Rattus norvegicus Ddx46, Probable ATP-dependent RNA helicase DDX46 [Q62780]

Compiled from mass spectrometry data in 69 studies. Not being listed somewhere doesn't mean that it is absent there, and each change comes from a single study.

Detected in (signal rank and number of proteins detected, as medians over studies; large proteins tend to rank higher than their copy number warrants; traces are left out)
R28 cells — #250 of 4200 (1 study)
INS-1 832/13 cells — #320 of 3200 (1 study)
heart primordium — #560 of 7200 (1 study)
INS-1E cells — #620 of 6300 (2 studies, 240 to 1000)
INS-1 cells — #580 of 5000 (1 study)
primitive heart tube — #780 of 7100 (1 study)
neurointermediate lobe of pituitary — #1100 of 7400 (2 studies, 970 to 1200)
thymus — #790 of 3800 (1 study)
lateral septum — #820 of 3800 (1 study)
spermatocytes — #980 of 4300 (1 study)
PC12 cells — #920 of 3600 (3 studies, 430 to 1900)
oligodendrocyte precursor cells — #930 of 3400 (1 study)
cardiomyocytes — #1000 of 4000 (3 studies, 600 to 2000)
spermatids — #1100 of 4200 (1 study)
prostate — #1000 of 3900 (1 study)
Sertoli cells — #1200 of 4400 (1 study)
astrocytes — #1100 of 3700 (1 study)
NR8383 cells — #1100 of 3700 (2 studies, 800 to 1400)
testis — #1100 of 3000 (4 studies, 990 to 1800)
spleen — #1000 of 2600 (1 study)
heart ventricle — #980 of 2100 (1 study)
cerebellum molecular layer — #1600 of 5100 (1 study)
cultured neuronal cells — #1700 of 6300 (1 study)
kidney — #1700 of 6200 (4 studies, 900 to 3000)
glomerulus — #1700 of 6200 (1 study)
NR8383 macrophages — #820 of 1300 (1 study)
C6 cells — #870 of 1300 (1 study)
lung — #1700 of 5100 (3 studies, 1400 to 2100)
cortical neurons — #1400 of 3300 (2 studies, 1000 to 1700)
skeletal muscle — #1500 of 3400 (1 study)
kidney tubules — #2000 of 5900 (1 study)
cardiomyocyte-neuron co-culture — #1300 of 2500 (1 study)
atrial cardiomyocytes — #1800 of 4400 (1 study)
liver — #1700 of 3500 (9 studies, middle half 1600 to 2100)
bone marrow mesenchymal stromal cells — #2500 of 7300 (1 study)
medial prefrontal cortex — #2000 of 4500 (1 study)
spinal cord — #2500 of 6600 (3 studies, 1600 to 3600)
cerebellar white matter — #2200 of 4900 (1 study)
heart — #2100 of 4300 (6 studies, 1200 to 2900)
hippocampus — #2700 of 6800 (4 studies, 1500 to 3000)
RCS cells — #2000 of 3400 (1 study)
submandibular gland — #2500 of 4700 (1 study)
heart left ventricle — #2200 of 3400 (1 study)
nucleus accumbens — #3000 of 5900 (2 studies, 2900 to 3100)
brain — #2300 of 3400 (4 studies, 1800 to 3600)
frontal cortex — #3400 of 6700 (1 study)
left ventricle — #3100 of 5400 (1 study)
right ventricle — #3100 of 5300 (1 study)
left atrium — #3200 of 5600 (1 study)
right atrium — #3300 of 5700 (1 study)
trigeminal ganglion — #3300 of 4800 (1 study)

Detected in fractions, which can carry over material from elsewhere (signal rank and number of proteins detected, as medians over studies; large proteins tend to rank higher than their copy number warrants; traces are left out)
INS-1E cells, nucleus — #260 of 9300 (1 study)
INS-1E cells, membranes — #620 of 9300 (1 study)

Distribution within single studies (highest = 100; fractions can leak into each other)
testis 100, spleen 73, lung 40, heart 37, down to skeletal muscle 26
testis 100, skeletal muscle 52, lung 48, kidney 46
fractions of INS-1E cells: nucleus 100, membranes 25, whole 14, cytoplasm 1

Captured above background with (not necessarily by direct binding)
anti-FLAG pull-downs from rat INS-1E cells transfected with Flag-TSC22D1 or empty Flag vector vs anti-FLAG pull-downs from rat INS-1E cells transfected with empty Flag vector | Flag-TSC22D1 pull-down vs Flag vector control, both at 2 mM glucose | 4.9x (n=3)

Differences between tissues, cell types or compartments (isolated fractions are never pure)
femoral bone tissue of rats | defect callus with scaffold vs contralateral bone, diabetic rats, 21 days | 1.4x lower (n=4)
Rattus norvegicus INS-1E cells | cytoplasm vs total lysate | 17x lower (n=3)
Rattus norvegicus INS-1E cells | nucleus vs total lysate | 6.6x higher (n=3)
Rattus norvegicus | testis vs liver, both fresh frozen | 3.3x higher (n=4)
Rattus norvegicus | testis vs kidney | 2.2x higher (n=4)

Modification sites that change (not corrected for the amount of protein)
S104 phosphorylation (Q62780): differentiated rat L6 myotubes | hyperosmotic stress vs untreated | 2.4x lower (n=3)
S106 phosphorylation (Q62780): differentiated rat L6 myotubes | hyperosmotic stress vs untreated | 2.4x lower (n=3)